TCDM_00053 (Uncharacterized protein) in Trypanosoma cruzi

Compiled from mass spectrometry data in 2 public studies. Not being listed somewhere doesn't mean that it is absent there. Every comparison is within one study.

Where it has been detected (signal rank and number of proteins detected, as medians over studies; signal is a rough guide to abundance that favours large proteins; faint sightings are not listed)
cultured cells (Trypanosoma cruzi with Rattus norvegicus) | #2200 of 3100 (1 study)
cultured cells | #2500 of 3700 (1 study)

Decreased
metacyclic trypomastigotes vs epimastigotes [Trypanosoma cruzi Sylvio X10 metacyclic trypomastigotes purified from culture vs Trypanosoma cruzi Sylvio X10 epimastigotes from axenic culture]: 2.7× (n=4)
cell-derived trypomastigotes vs epimastigotes [Trypanosoma cruzi Sylvio X10 cell culture-derived trypomastigotes from infected H9-C2 cardiomyocyte cultures vs Trypanosoma cruzi Sylvio X10 epimastigotes from axenic culture]: 2.1× (n=4)